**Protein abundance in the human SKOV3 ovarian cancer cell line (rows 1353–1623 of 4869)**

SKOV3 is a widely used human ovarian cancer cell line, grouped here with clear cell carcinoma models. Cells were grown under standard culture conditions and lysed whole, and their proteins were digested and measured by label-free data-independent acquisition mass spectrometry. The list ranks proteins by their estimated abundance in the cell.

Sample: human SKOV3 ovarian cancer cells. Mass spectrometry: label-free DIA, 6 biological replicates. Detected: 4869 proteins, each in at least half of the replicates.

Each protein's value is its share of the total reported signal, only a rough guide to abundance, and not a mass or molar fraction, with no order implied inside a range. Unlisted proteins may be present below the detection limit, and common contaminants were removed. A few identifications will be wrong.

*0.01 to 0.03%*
gene,description
ABCE1,ATP-binding cassette sub-family E member 1
AFG3L2,Mitochondrial inner membrane m-AAA protease component AFG3L2
AIP,AH receptor-interacting protein
AKR7A2,Aflatoxin B1 aldehyde reductase member 2
ALDH4A1,"Delta-1-pyrroline-5-carboxylate dehydrogenase, mitochondrial"
ANKRD17/ANKHD1,Ankyrin repeat domain-containing protein 17
AP3D1,AP-3 complex subunit delta-1
APOO,MICOS complex subunit MIC26
ARFGAP2,ADP-ribosylation factor GTPase-activating protein 2
ASPH,Aspartyl/asparaginyl beta-hydroxylase
ASPSCR1,Tether containing UBX domain for GLUT4
ATOX1,Copper transport protein ATOX1
ATP1B3,Sodium/potassium-transporting ATPase subunit beta-3
ATP5MK,"ATP synthase F(0) complex subunit k, mitochondrial"
BAG6,Large proline-rich protein BAG6
BAX,Apoptosis regulator BAX
CARHSP1,Calcium-regulated heat-stable protein 1
CARS1,"Cysteine--tRNA ligase, cytoplasmic"
CCDC134,Coiled-coil domain-containing protein 134
CD151,CD151 antigen
CDC5L,Cell division cycle 5-like protein
CLNS1A,Methylosome subunit pICln
CLTB,Clathrin light chain B
COPS6,COP9 signalosome complex subunit 6
CPD,Carboxypeptidase D
CRYZ,Quinone oxidoreductase
CYRIB,CYFIP-related Rac1 interactor B
DDX46,Probable ATP-dependent RNA helicase DDX46
DLG1,Disks large homolog 1
DNAJA3,"DnaJ homolog subfamily A member 3, mitochondrial"
DNAJC7,DnaJ homolog subfamily C member 7
DPM1,Dolichol-phosphate mannosyltransferase subunit 1
DTD1,D-aminoacyl-tRNA deacylase 1
DUSP3,Dual specificity protein phosphatase 3
DUT,"Deoxyuridine 5'-triphosphate nucleotidohydrolase, mitochondrial"
ECHDC1,Ethylmalonyl-CoA decarboxylase
EEF1E1,Eukaryotic translation elongation factor 1 epsilon-1
EIF1B/EIF1,Eukaryotic translation initiation factor 1b
EIF2A,Eukaryotic translation initiation factor 2A
EIF3L,Eukaryotic translation initiation factor 3 subunit L
ERLIN2,Erlin-2
FDFT1,Squalene synthase
GCSH,"Glycine cleavage system H protein, mitochondrial"
GFUS,GDP-L-fucose synthase
GIPC1,PDZ domain-containing protein GIPC1
GLOD4,Glyoxalase domain-containing protein 4
GNL3L,Guanine nucleotide-binding protein-like 3-like protein
GOSR2,Golgi SNAP receptor complex member 2
GPS1,COP9 signalosome complex subunit 1
GSPT1/GSPT2,Eukaryotic peptide chain release factor GTP-binding subunit ERF3A
HINT2,Adenosine 5'-monophosphoramidase HINT2
HLA-B,"HLA class I histocompatibility antigen, B alpha chain"
HMGCL,"Hydroxymethylglutaryl-CoA lyase, mitochondrial"
HNRNPF,Heterogeneous nuclear ribonucleoprotein F
IARS2,"Isoleucine--tRNA ligase, mitochondrial"
IDI1,Isopentenyl-diphosphate Delta-isomerase 1
INPPL1,"Phosphatidylinositol 3,4,5-trisphosphate 5-phosphatase 2"
IPO9,Importin-9
LBR,Delta(14)-sterol reductase LBR
LIMA1,LIM domain and actin-binding protein 1
MBOAT7,Membrane-bound acylglycerophosphatidylinositol O-acyltransferase MBOAT7
MOB4,MOB-like protein phocein
MOGS,Mannosyl-oligosaccharide glucosidase
MRPL19,Large ribosomal subunit protein bL19m
MRPL41,Large ribosomal subunit protein mL41
MRPL45,Large ribosomal subunit protein mL45
MRTO4,mRNA turnover protein 4 homolog
MYO1E,Unconventional myosin-Ie
NAA15,"N-alpha-acetyltransferase 15, NatA auxiliary subunit"
NAE1,NEDD8-activating enzyme E1 regulatory subunit
NDUFA10,"NADH dehydrogenase [ubiquinone] 1 alpha subcomplex subunit 10, mitochondrial"
NDUFA13,NADH dehydrogenase [ubiquinone] 1 alpha subcomplex subunit 13
NDUFA2,NADH dehydrogenase [ubiquinone] 1 alpha subcomplex subunit 2
NDUFB4,NADH dehydrogenase [ubiquinone] 1 beta subcomplex subunit 4
NDUFC2,NADH dehydrogenase [ubiquinone] 1 subunit C2
NDUFS2,"NADH dehydrogenase [ubiquinone] iron-sulfur protein 2, mitochondrial"
NIPSNAP2,Protein NipSnap homolog 2
NLE1,Notchless protein homolog 1
NOMO1,BOS complex subunit NOMO1
NUDCD1,NudC domain-containing protein 1
NUDT3,Diphosphoinositol polyphosphate phosphohydrolase 1
NUP37,Nucleoporin Nup37
P3H1,Prolyl 3-hydroxylase 1
P4HA2,Prolyl 4-hydroxylase subunit alpha-2
PAAF1,Proteasomal ATPase-associated factor 1
PBK,Lymphokine-activated killer T-cell-originated protein kinase
PCYOX1,Prenylcysteine oxidase 1
PDZK1,Na(+)/H(+) exchange regulatory cofactor NHE-RF3
PELO,Protein pelota homolog
PFDN5,Prefoldin subunit 5
PGM2,Phosphopentomutase
PGM2L1,"Glucose 1,6-bisphosphate synthase"
PLCB3,"1-phosphatidylinositol 4,5-bisphosphate phosphodiesterase beta-3"
PLOD1,"Procollagen-lysine,2-oxoglutarate 5-dioxygenase 1"
POLDIP3,Polymerase delta-interacting protein 3
PPP1R14B,Protein phosphatase 1 regulatory subunit 14B
PPP2R2A,Serine/threonine-protein phosphatase 2A 55 kDa regulatory subunit B alpha isoform
PTPN11,Tyrosine-protein phosphatase non-receptor type 11
QDPR,Dihydropteridine reductase
RAB10,Ras-related protein Rab-10
RAB3D,Ras-related protein Rab-3D
RAI14,Ankycorbin
RAP1GDS1,Rap1 GTPase-GDP dissociation stimulator 1
RBM8A,RNA-binding protein 8A
RBX1,E3 ubiquitin-protein ligase RBX1
RER1,Protein RER1
RHOG,Rho-related GTP-binding protein RhoG
RNASET2,Ribonuclease T2
RRAGA,Ras-related GTP-binding protein A
S100A3,Protein S100-A3
SAMM50,Sorting and assembly machinery component 50 homolog
SCRN1,Secernin-1
SDC2,Syndecan-2
SDHA,"Succinate dehydrogenase [ubiquinone] flavoprotein subunit, mitochondrial"
SEC62,Translocation protein SEC62
SERPINB1,Leukocyte elastase inhibitor
SF3A1,Splicing factor 3A subunit 1
SLC44A1,Choline transporter-like protein 1
SLC7A1,High affinity cationic amino acid transporter 1
SNX9,Sorting nexin-9
SPANXB1,Sperm protein associated with the nucleus on the X chromosome B1
SRP68,Signal recognition particle subunit SRP68
SRRT,Serrate RNA effector molecule homolog
STK24,Serine/threonine-protein kinase 24
TAX1BP3,Tax1-binding protein 3
TBC1D15,TBC1 domain family member 15
TCF25,Ribosome quality control complex subunit TCF25
THUMPD3,tRNA (guanine(6)-N(2))-methyltransferase THUMP3
TIMM50,Mitochondrial import inner membrane translocase subunit TIM50
TMEM97,Sigma intracellular receptor 2
TMX1,Thioredoxin-related transmembrane protein 1
TPD52,Tumor protein D52
TRAF6,TNF receptor-associated factor 6
TRIP13,Pachytene checkpoint protein 2 homolog
TTC1,Tetratricopeptide repeat protein 1
TTLL12,Tubulin--tyrosine ligase-like protein 12
TUBG1,Tubulin gamma-1 chain
UBA3,NEDD8-activating enzyme E1 catalytic subunit
UBAP2L,Ubiquitin-associated protein 2-like
UCHL3,Ubiquitin carboxyl-terminal hydrolase isozyme L3
UROD,Uroporphyrinogen decarboxylase
USP10,Ubiquitin carboxyl-terminal hydrolase 10
VBP1,Prefoldin subunit 3
VPS25,Vacuolar protein-sorting-associated protein 25
WDR18,WD repeat-containing protein 18
WDR43,WD repeat-containing protein 43
XRCC1,DNA repair protein XRCC1

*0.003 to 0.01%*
symbol,protein
ABCD3,ATP-binding cassette sub-family D member 3
ABI1,Abl interactor 1
ADAM10,Disintegrin and metalloproteinase domain-containing protein 10
AGFG1,Arf-GAP domain and FG repeat-containing protein 1
ALDH16A1,Aldehyde dehydrogenase family 16 member A1
AP2S1,AP-2 complex subunit sigma
AP3M1,AP-3 complex subunit mu-1
AP3S1,AP-3 complex subunit sigma-1
ATAD3A,ATPase family AAA domain-containing protein 3A
ATG16L1,Autophagy-related protein 16-1
ATP6V1B1/ATP6V1B2,"V-type proton ATPase subunit B, kidney isoform"
BIN1,Myc box-dependent-interacting protein 1
CBX5,Chromobox protein homolog 5
CCDC6,Coiled-coil domain-containing protein 6
CCDC9,Coiled-coil domain-containing protein 9
CDC123,Translation initiation factor eIF2 assembly protein
CFAP20,Cilia- and flagella-associated protein 20
CHMP7,Charged multivesicular body protein 7
CLASP1,CLIP-associating protein 1
COL4A2,Collagen alpha-2(IV) chain
COPE,Coatomer subunit epsilon
COPS2,COP9 signalosome complex subunit 2
CPSF1,Cleavage and polyadenylation specificity factor subunit 1
CYCS,Cytochrome c
DCTN1,Dynactin subunit 1
DDAH1,"N(G),N(G)-dimethylarginine dimethylaminohydrolase 1"
DDT,D-dopachrome decarboxylase
DNAJA1,DnaJ homolog subfamily A member 1
DNAJB1,DnaJ homolog subfamily B member 1
DNAJC3,DnaJ homolog subfamily C member 3
DSG2,Desmoglein-2
DYNC1LI1,Cytoplasmic dynein 1 light intermediate chain 1
DYSF,Dysferlin
ECI2,Enoyl-CoA delta isomerase 2
EGFR,Epidermal growth factor receptor
FAH,Fumarylacetoacetase
GAR1,H/ACA ribonucleoprotein complex subunit 1
GATM,"Glycine amidinotransferase, mitochondrial"
GSTM3,Glutathione S-transferase Mu 3
HEBP1,Heme-binding protein 1
HNRNPH2,Heterogeneous nuclear ribonucleoprotein H2
HOOK3,Protein Hook homolog 3
HSBP1,Heat shock factor-binding protein 1
IDH3A,"Isocitrate dehydrogenase [NAD] subunit alpha, mitochondrial"
IPO4,Importin-4
ISOC1,Isochorismatase domain-containing protein 1
KIFBP,KIF-binding protein
LGALS3BP,Galectin-3-binding protein
LNPEP,Leucyl-cystinyl aminopeptidase
LNPK,Endoplasmic reticulum junction formation protein lunapark
LRRC40,Leucine-rich repeat-containing protein 40
LSS,Lanosterol synthase
MAGED2,Melanoma-associated antigen D2
MANF,Mesencephalic astrocyte-derived neurotrophic factor
MBNL1,Muscleblind-like protein 1
MCM5,DNA replication licensing factor MCM5
MGST3,"Glutathione S-transferase 3, mitochondrial"
MRPL18,Large ribosomal subunit protein uL18m
MRPL24,Large ribosomal subunit protein uL24m
MRPL47,Large ribosomal subunit protein uL29m
MRPS24,Small ribosomal subunit protein uS3m
MTHFD1L,"Monofunctional C1-tetrahydrofolate synthase, mitochondrial"
NDUFS3,"NADH dehydrogenase [ubiquinone] iron-sulfur protein 3, mitochondrial"
NSUN2,RNA cytosine C(5)-methyltransferase NSUN2
NT5E,5'-nucleotidase
NUDT2,Bis(5'-nucleosyl)-tetraphosphatase [asymmetrical]
NUP214,Nuclear pore complex protein Nup214
OCIAD2,OCIA domain-containing protein 2
OGT,UDP-N-acetylglucosamine--peptide N-acetylglucosaminyltransferase 110 kDa subunit
OSBP,Oxysterol-binding protein 1
PAIP1,Polyadenylate-binding protein-interacting protein 1
PDCD6,Programmed cell death protein 6
PDPR,"Pyruvate dehydrogenase phosphatase regulatory subunit, mitochondrial"
PDXDC1,Pyridoxal-dependent decarboxylase domain-containing protein 1
PEA15,Astrocytic phosphoprotein PEA-15
PFDN6,Prefoldin subunit 6
PICALM,Phosphatidylinositol-binding clathrin assembly protein
PLBD2,Putative phospholipase B-like 2
PLOD3,Multifunctional procollagen lysine hydroxylase and glycosyltransferase LH3
PMPCB,Mitochondrial-processing peptidase subunit beta
PPID,Peptidyl-prolyl cis-trans isomerase D
PPM1G,Protein phosphatase 1G
PRKACA/PRKACB,cAMP-dependent protein kinase catalytic subunit alpha
PRKRA,Interferon-inducible double-stranded RNA-dependent protein kinase activator A
PRMT5,Protein arginine N-methyltransferase 5
PRPF40A,Pre-mRNA-processing factor 40 homolog A
PSMB3,Proteasome subunit beta type-3
PSMD9,26S proteasome non-ATPase regulatory subunit 9
PSME2,Proteasome activator complex subunit 2
PTPN23,Tyrosine-protein phosphatase non-receptor type 23
Q6ZSR9,Uncharacterized protein FLJ45252
RAD50,DNA repair protein RAD50
RAE1,mRNA export factor RAE1
RHEB,GTP-binding protein Rheb
SAE1,SUMO-activating enzyme subunit 1
SAFB2,Scaffold attachment factor B2
SCYL1,N-terminal kinase-like protein
SDC1,Syndecan-1
SEPTIN10,Septin-10
SHTN1,Shootin-1
SMC3,Structural maintenance of chromosomes protein 3
SNW1,SNW domain-containing protein 1
SRSF10,Serine/arginine-rich splicing factor 10
SSBP1,"Single-stranded DNA-binding protein, mitochondrial"
STXBP2,Syntaxin-binding protein 2
STXBP3,Syntaxin-binding protein 3
SUGP2,SURP and G-patch domain-containing protein 2
TAF15,TATA-binding protein-associated factor 2N
TARDBP,TAR DNA-binding protein 43
THOP1,Thimet oligopeptidase
TLCD4,TLC domain-containing protein 4
TM9SF2,Transmembrane 9 superfamily member 2
TM9SF3,Transmembrane 9 superfamily member 3
TMEM205,Transmembrane protein 205
TMEM263,Transmembrane protein 263
TRIP10,Cdc42-interacting protein 4
TWF2,Twinfilin-2
UBL5,Ubiquitin-like protein 5
UFC1,Ubiquitin-fold modifier-conjugating enzyme 1
UTRN,Utrophin
VAPB,Vesicle-associated membrane protein-associated protein B/C
WDR77,Methylosome protein WDR77
YIPF4,Protein YIPF4
ZFPL1,Zinc finger protein-like 1